# Dmel\CG15432 (GEO11163p1), Drosophila melanogaster [Q9VQZ5]

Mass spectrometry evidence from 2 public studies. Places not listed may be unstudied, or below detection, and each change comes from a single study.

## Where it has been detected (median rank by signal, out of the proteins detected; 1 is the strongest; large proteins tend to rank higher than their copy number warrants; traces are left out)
prepupa | #4200 of 6900 (1 study)

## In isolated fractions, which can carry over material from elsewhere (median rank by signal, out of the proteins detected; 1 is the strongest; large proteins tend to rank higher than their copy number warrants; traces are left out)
L2-4 cells, chromatin | #270 of 3400 (1 study)
L2-4 cells, soluble nuclear extract | #870 of 3800 (1 study)
L2-4 cells, cytoplasm | #850 of 3300 (1 study)

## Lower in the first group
Lsp2 knockdown vs control, in Drosophila melanogaster prepupae: 1.7-fold (n=6)